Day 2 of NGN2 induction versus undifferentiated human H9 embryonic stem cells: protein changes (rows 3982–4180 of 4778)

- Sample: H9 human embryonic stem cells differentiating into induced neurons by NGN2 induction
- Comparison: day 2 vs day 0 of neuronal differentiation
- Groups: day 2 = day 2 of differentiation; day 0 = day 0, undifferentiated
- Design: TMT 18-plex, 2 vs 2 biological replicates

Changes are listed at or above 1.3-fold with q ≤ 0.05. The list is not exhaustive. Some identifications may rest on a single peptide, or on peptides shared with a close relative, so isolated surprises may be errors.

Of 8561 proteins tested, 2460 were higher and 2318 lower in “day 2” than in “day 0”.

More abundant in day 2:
GCAT (2-amino-3-ketobutyrate coenzyme A ligase, mitochondrial): 1.4-fold, 2/2 agree; NCAPH2 (Condensin-2 complex subunit H2): 1.4-fold, 2/2 agree; ATP6V1B2 (V-type proton ATPase subunit B, brain isoform): 1.4-fold, 2/2 agree; SRGAP3 (SLIT-ROBO Rho GTPase-activating protein 3): 1.4-fold, 2/2 agree; RAP1B (Isoform of P61224, Ras-related protein Rap-1b): 1.4-fold, 2/2 agree; POGLUT2 (Protein O-glucosyltransferase 2): 1.4-fold, 2/2 agree; ASL (Argininosuccinate lyase): 1.4-fold, 2/2 agree; TBC1D8 (TBC1 domain family member 8): 1.4-fold, 2/2 agree; ATG9A (Autophagy-related protein 9A): 1.4-fold, 2/2 agree; OSTF1 (Osteoclast-stimulating factor 1): 1.4-fold, 2/2 agree; ACYP1 (Acylphosphatase-1): 1.4-fold, 2/2 agree; NEDD1 (Protein NEDD1): 1.4-fold, 2/2 agree; ZDBF2 (DBF4-type zinc finger-containing protein 2): 1.4-fold, 2/2 agree; GSK3B (Glycogen synthase kinase-3 beta): 1.4-fold, 2/2 agree; DBNL (Drebrin-like protein): 1.4-fold, 2/2 agree; DCAF6 (DDB1- and CUL4-associated factor 6): 1.4-fold, 2/2 agree; RMDN2 (Regulator of microtubule dynamics protein 2): 1.4-fold, 2/2 agree; POGLUT1 (Protein O-glucosyltransferase 1): 1.4-fold, 2/2 agree; GXYLT1 (Glucoside xylosyltransferase 1): 1.4-fold, 2/2 agree; ANTXR1 (Anthrax toxin receptor 1): 1.4-fold, 2/2 agree; TRPM4 (Transient receptor potential cation channel subfamily M member 4): 1.4-fold, 2/2 agree; MTMR3 (Phosphatidylinositol-3,5-bisphosphate 3-phosphatase MTMR3): 1.4-fold, 2/2 agree; CTNND1 (Catenin delta-1): 1.4-fold, 2/2 agree; PAK5 (Serine/threonine-protein kinase PAK 5): 1.4-fold, 2/2 agree; CLDN23 (Claudin-23): 1.4-fold, 2/2 agree; GNA11 (Guanine nucleotide-binding protein subunit alpha-11): 1.4-fold, 2/2 agree; SPC25 (Kinetochore protein Spc25): 1.4-fold, 2/2 agree; TRIO (Triple functional domain protein): 1.4-fold, 2/2 agree; TBL2 (Transducin beta-like protein 2): 1.4-fold, 2/2 agree; SENP8 (Sentrin-specific protease 8): 1.4-fold, 2/2 agree.
NUDT12 (NAD-capped RNA hydrolase NUDT12): 1.4-fold, 2/2 agree; RAB15 (Ras-related protein Rab-15): 1.4-fold, 2/2 agree; RILPL1 (RILP-like protein 1): 1.4-fold, 2/2 agree; ATP2B2 (Plasma membrane calcium-transporting ATPase 2): 1.4-fold, 2/2 agree; CACNA2D1 (Voltage-dependent calcium channel subunit alpha-2/delta-1): 1.4-fold, 2/2 agree; HMBOX1 (Homeobox-containing protein 1): 1.4-fold, 2/2 agree; STT3B (Dolichyl-diphosphooligosaccharide--protein glycosyltransferase subunit STT3B): 1.4-fold, 2/2 agree; TLK2 (Serine/threonine-protein kinase tousled-like 2): 1.4-fold, 2/2 agree; RAD17 (Cell cycle checkpoint protein RAD17): 1.4-fold, 2/2 agree; PURG (Purine-rich element-binding protein gamma): 1.4-fold, 2/2 agree; RNH1 (Ribonuclease inhibitor): 1.4-fold, 2/2 agree; RSPRY1 (RING finger and SPRY domain-containing protein 1): 1.4-fold, 2/2 agree; DRG2 (Developmentally-regulated GTP-binding protein 2): 1.4-fold, 2/2 agree; CACNA2D2 (Voltage-dependent calcium channel subunit alpha-2/delta-2): 1.4-fold, 2/2 agree; SLC25A40 (Mitochondrial glutathione transporter SLC25A40): 1.4-fold, 2/2 agree; FANCE (Fanconi anemia group E protein): 1.4-fold, 2/2 agree; BOLA3 (BolA-like protein 3): 1.4-fold, 2/2 agree; CNK3/IPCEF1 (CNK3/IPCEF1 fusion protein): 1.4-fold, 2/2 agree; PGRMC1 (Membrane-associated progesterone receptor component 1): 1.4-fold, 2/2 agree; ZDHHC17 (Palmitoyltransferase ZDHHC17): 1.4-fold, 2/2 agree; TBC1D5 (TBC1 domain family member 5): 1.4-fold, 2/2 agree; MINDY3 (Ubiquitin carboxyl-terminal hydrolase MINDY-3): 1.4-fold, 2/2 agree; MACROD1 (ADP-ribose glycohydrolase MACROD1): 1.4-fold, 2/2 agree; SH3BGRL (Adapter SH3BGRL): 1.4-fold, 2/2 agree; MACROH2A2 (Core histone macro-H2A.2): 1.4-fold, 2/2 agree; CEP112 (Centrosomal protein of 112 kDa): 1.4-fold, 2/2 agree; CENPT (Centromere protein T): 1.4-fold, 2/2 agree; BCAT2 (Branched-chain-amino-acid aminotransferase, mitochondrial): 1.4-fold, 2/2 agree; DMWD (Dystrophia myotonica WD repeat-containing protein): 1.4-fold, 2/2 agree; NEK2 (Serine/threonine-protein kinase Nek2): 1.4-fold, 2/2 agree.
LAMTOR2 (Ragulator complex protein LAMTOR2): 1.4-fold, 2/2 agree; CDK1 (Cyclin-dependent kinase 1): 1.4-fold, 2/2 agree; RBM4B (RNA-binding protein 4B): 1.4-fold, 2/2 agree; LZTR1 (Leucine-zipper-like transcriptional regulator 1): 1.4-fold, 2/2 agree; GPHN (Gephyrin): 1.4-fold, 2/2 agree; AREL1 (Apoptosis-resistant E3 ubiquitin protein ligase 1): 1.4-fold, 2/2 agree; TP53BP2 (Apoptosis-stimulating of p53 protein 2): 1.4-fold, 2/2 agree; ACO2 (Aconitate hydratase, mitochondrial): 1.4-fold, 2/2 agree; IFT27 (Intraflagellar transport protein 27 homolog): 1.4-fold, 2/2 agree; PEX11B (Peroxisomal membrane protein 11B): 1.4-fold, 2/2 agree; LDB3 (LIM domain-binding protein 3): 1.4-fold, 2/2 agree; VPS26C (Vacuolar protein sorting-associated protein 26C): 1.4-fold, 2/2 agree; OTULIN (Ubiquitin thioesterase otulin): 1.4-fold, 2/2 agree; HABP4 (Intracellular hyaluronan-binding protein 4): 1.4-fold, 2/2 agree; HDAC8 (Histone deacetylase 8): 1.4-fold, 2/2 agree; PPM1F (Protein phosphatase 1F): 1.4-fold, 2/2 agree; PTER (N-acetyltaurine hydrolase): 1.4-fold, 2/2 agree; RAD21 (Double-strand-break repair protein rad21 homolog): 1.4-fold, 2/2 agree; VBP1 (Prefoldin subunit 3): 1.4-fold, 2/2 agree; CYCS (Cytochrome c): 1.4-fold, 2/2 agree; TMEM245 (Transmembrane protein 245): 1.4-fold, 2/2 agree; GGA2 (ADP-ribosylation factor-binding protein GGA2): 1.4-fold, 2/2 agree; HIBADH (3-hydroxyisobutyrate dehydrogenase, mitochondrial): 1.4-fold, 2/2 agree; GAB2 (GRB2-associated-binding protein 2): 1.4-fold, 2/2 agree; FAM120A (Constitutive coactivator of PPAR-gamma-like protein 1): 1.4-fold, 2/2 agree; UBR7 (Putative E3 ubiquitin-protein ligase UBR7): 1.4-fold, 2/2 agree; HAUS7 (HAUS augmin-like complex subunit 7): 1.4-fold, 2/2 agree; UBTD2 (Ubiquitin domain-containing protein 2): 1.4-fold, 2/2 agree; CAMK2D (Calcium/calmodulin-dependent protein kinase type II subunit delta): 1.4-fold, 2/2 agree; CKB (Creatine kinase B-type): 1.4-fold, 2/2 agree.
SDSL (Serine dehydratase-like): 1.4-fold, 2/2 agree; CERS5 (Ceramide synthase 5): 1.4-fold, 2/2 agree; BTG1 (Protein BTG1): 1.4-fold, 2/2 agree; MAP2K3 (Dual specificity mitogen-activated protein kinase kinase 3): 1.4-fold, 2/2 agree; MAVS (Mitochondrial antiviral-signaling protein): 1.4-fold, 2/2 agree; SIDT2 (SID1 transmembrane family member 2): 1.4-fold, 2/2 agree; ZCCHC14 (Isoform of Q8WYQ9, Zinc finger CCHC domain-containing protein 14): 1.4-fold, 2/2 agree; GFRA3 (GDNF family receptor alpha-3): 1.4-fold, 2/2 agree; STIM2 (Stromal interaction molecule 2): 1.4-fold, 2/2 agree.

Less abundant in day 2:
KCT2 (Keratinocyte-associated transmembrane protein 2): 1.4-fold, 2/2 agree; CHMP1B (Charged multivesicular body protein 1b): 1.4-fold, 2/2 agree; SF3A2 (Splicing factor 3A subunit 2): 1.4-fold, 2/2 agree; SF3B4 (Splicing factor 3B subunit 4): 1.4-fold, 2/2 agree; UBE2Z (Ubiquitin-conjugating enzyme E2 Z): 1.4-fold, 2/2 agree; USP32 (Ubiquitin carboxyl-terminal hydrolase 32): 1.4-fold, 2/2 agree; MATR3 (Matrin-3): 1.4-fold, 2/2 agree; SNW1 (SNW domain-containing protein 1): 1.4-fold, 2/2 agree; LGALS8 (Galectin-8): 1.4-fold, 2/2 agree; MAIP1 (m-AAA protease-interacting protein 1, mitochondrial): 1.4-fold, 2/2 agree; UBE2A (Ubiquitin-conjugating enzyme E2 A): 1.4-fold, 2/2 agree; ADARB2 (Double-stranded RNA-specific editase B2): 1.4-fold, 2/2 agree.
NFATC2IP (NFATC2-interacting protein): 1.4-fold, 2/2 agree; HINFP (Histone H4 transcription factor): 1.4-fold, 2/2 agree; DCP2 (m7GpppN-mRNA hydrolase): 1.4-fold, 2/2 agree; KIF18A (Kinesin-like protein KIF18A): 1.4-fold, 2/2 agree; ZGPAT (Zinc finger CCCH-type with G patch domain-containing protein): 1.4-fold, 2/2 agree; ZMYM6 (Zinc finger MYM-type protein 6): 1.4-fold, 2/2 agree; SRI (Sorcin): 1.4-fold, 2/2 agree; CCAR1 (Cell division cycle and apoptosis regulator protein 1): 1.4-fold, 2/2 agree; DNPEP (Aspartyl aminopeptidase): 1.4-fold, 2/2 agree; NECAB1 (N-terminal EF-hand calcium-binding protein 1): 1.4-fold, 2/2 agree; TSN (Translin): 1.4-fold, 2/2 agree; BCL7B (B-cell CLL/lymphoma 7 protein family member B): 1.4-fold, 2/2 agree.
ACP6 (Lysophosphatidic acid phosphatase type 6): 1.4-fold, 2/2 agree; TTLL12 (Tubulin--tyrosine ligase-like protein 12): 1.4-fold, 2/2 agree; FIP1L1 (Pre-mRNA 3'-end-processing factor FIP1): 1.4-fold, 2/2 agree; U2AF2 (Splicing factor U2AF 65 kDa subunit): 1.4-fold, 2/2 agree; RPL10A (Large ribosomal subunit protein uL1): 1.4-fold, 2/2 agree; PJA1 (E3 ubiquitin-protein ligase Praja-1): 1.4-fold, 2/2 agree; RPS10 (Small ribosomal subunit protein eS10): 1.4-fold, 2/2 agree; TOPORS (E3 ubiquitin-protein ligase Topors): 1.4-fold, 2/2 agree; MYL12B (Myosin regulatory light chain 12B): 1.4-fold, 2/2 agree; IGF2BP2 (Insulin-like growth factor 2 mRNA-binding protein 2): 1.4-fold, 2/2 agree; CTNNBIP1 (Beta-catenin-interacting protein 1): 1.4-fold, 2/2 agree; EHD1 (EH domain-containing protein 1): 1.4-fold, 2/2 agree.
BCL9L (B-cell CLL/lymphoma 9-like protein): 1.4-fold, 2/2 agree; MED19 (Mediator of RNA polymerase II transcription subunit 19): 1.4-fold, 2/2 agree; OGDHL (2-oxoglutarate dehydrogenase-like, mitochondrial): 1.4-fold, 2/2 agree; TAF2 (Transcription initiation factor TFIID subunit 2): 1.4-fold, 2/2 agree; SNAPC3 (snRNA-activating protein complex subunit 3): 1.4-fold, 2/2 agree; RPP40 (Ribonuclease P protein subunit p40): 1.4-fold, 2/2 agree; IFT22 (Intraflagellar transport protein 22 homolog): 1.4-fold, 2/2 agree; MFAP1 (Microfibrillar-associated protein 1): 1.4-fold, 2/2 agree; DOHH (Deoxyhypusine hydroxylase): 1.4-fold, 2/2 agree; BABAM1 (BRISC and BRCA1-A complex member 1): 1.4-fold, 2/2 agree; G3BP2 (Ras GTPase-activating protein-binding protein 2): 1.4-fold, 2/2 agree; TAP1 (Antigen peptide transporter 1): 1.4-fold, 2/2 agree.
GPX4 (Phospholipid hydroperoxide glutathione peroxidase GPX4): 1.4-fold, 2/2 agree; CARMIL1 (F-actin-uncapping protein LRRC16A): 1.4-fold, 2/2 agree; PPM1G (Protein phosphatase 1G): 1.4-fold, 2/2 agree; PPP3CA (Protein phosphatase 3 catalytic subunit alpha): 1.4-fold, 2/2 agree; HSDL2 (Hydroxysteroid dehydrogenase-like protein 2): 1.4-fold, 2/2 agree; AKAP13 (A-kinase anchor protein 13): 1.4-fold, 2/2 agree; ZC3H7B (Zinc finger CCCH domain-containing protein 7B): 1.4-fold, 2/2 agree; EIF4B (Eukaryotic translation initiation factor 4B): 1.4-fold, 2/2 agree; KIF7 (Kinesin-like protein KIF7): 1.4-fold, 2/2 agree; HERC3 (Probable E3 ubiquitin-protein ligase HERC3): 1.4-fold, 2/2 agree; UXT (Protein UXT): 1.4-fold, 2/2 agree; NFXL1 (NF-X1-type zinc finger protein NFXL1): 1.4-fold, 2/2 agree.
RRP36 (Ribosomal RNA processing protein 36 homolog): 1.4-fold, 2/2 agree; SNX8 (Sorting nexin-8): 1.4-fold, 2/2 agree; ALDOA (Fructose-bisphosphate aldolase A): 1.4-fold, 2/2 agree; CHTOP (Chromatin target of PRMT1 protein): 1.4-fold, 2/2 agree; SLU7 (Pre-mRNA-splicing factor SLU7): 1.4-fold, 2/2 agree; ZYX (Zyxin): 1.4-fold, 2/2 agree; MRPS18B (Small ribosomal subunit protein mS40): 1.4-fold, 2/2 agree; RDH11 (Retinol dehydrogenase 11): 1.4-fold, 2/2 agree; LPP (Lipoma-preferred partner): 1.4-fold, 2/2 agree; KHDC4 (KH homology domain-containing protein 4): 1.4-fold, 2/2 agree; DNAJC19 (Mitochondrial import inner membrane translocase subunit TIM14): 1.4-fold, 2/2 agree; LONP1 (Lon protease homolog, mitochondrial): 1.4-fold, 2/2 agree.
ANAPC1 (Anaphase-promoting complex subunit 1): 1.4-fold, 2/2 agree; LRP5 (Low-density lipoprotein receptor-related protein 5): 1.4-fold, 2/2 agree; NMRAL1 (NmrA-like family domain-containing protein 1): 1.4-fold, 2/2 agree; BUB3 (Mitotic checkpoint protein BUB3): 1.4-fold, 2/2 agree; ZNF620 (Zinc finger protein 620): 1.4-fold, 2/2 agree; MRPL11 (Large ribosomal subunit protein uL11m): 1.4-fold, 2/2 agree; IGFBP3 (Insulin-like growth factor-binding protein 3): 1.4-fold, 2/2 agree; HDDC3 (Guanosine-3',5'-bis(diphosphate) 3'-pyrophosphohydrolase MESH1): 1.4-fold, 2/2 agree; SPEG (Striated muscle preferentially expressed protein kinase): 1.4-fold, 2/2 agree; SKIL (Ski-like protein): 1.4-fold, 2/2 agree; COL6A2 (Collagen alpha-2(VI) chain): 1.4-fold, 2/2 agree; FNBP1L (Formin-binding protein 1-like): 1.4-fold, 2/2 agree.
GALNT7 (N-acetylgalactosaminyltransferase 7): 1.4-fold, 2/2 agree; SRSF7 (Serine/arginine-rich splicing factor 7): 1.4-fold, 2/2 agree; NUDC (Nuclear migration protein nudC): 1.4-fold, 2/2 agree; BARD1 (BRCA1-associated RING domain protein 1): 1.4-fold, 2/2 agree; RPL15 (Large ribosomal subunit protein eL15): 1.4-fold, 2/2 agree; RPL4 (Large ribosomal subunit protein uL4): 1.4-fold, 2/2 agree; NAA40 (N-alpha-acetyltransferase 40): 1.4-fold, 2/2 agree; RIOK2 (Serine/threonine-protein kinase RIO2): 1.4-fold, 2/2 agree; WDR44 (WD repeat-containing protein 44): 1.4-fold, 2/2 agree; UTRN (Utrophin): 1.3-fold, 2/2 agree; NME4 (Nucleoside diphosphate kinase, mitochondrial): 1.3-fold, 2/2 agree; ANKRD39 (Ankyrin repeat domain-containing protein 39): 1.3-fold, 2/2 agree.
UBXN11 (UBX domain-containing protein 11): 1.3-fold, 2/2 agree; DIAPH3 (Protein diaphanous homolog 3): 1.3-fold, 2/2 agree; AMDHD2 (N-acetylglucosamine-6-phosphate deacetylase): 1.3-fold, 2/2 agree; CNOT2 (CCR4-NOT transcription complex subunit 2): 1.3-fold, 2/2 agree.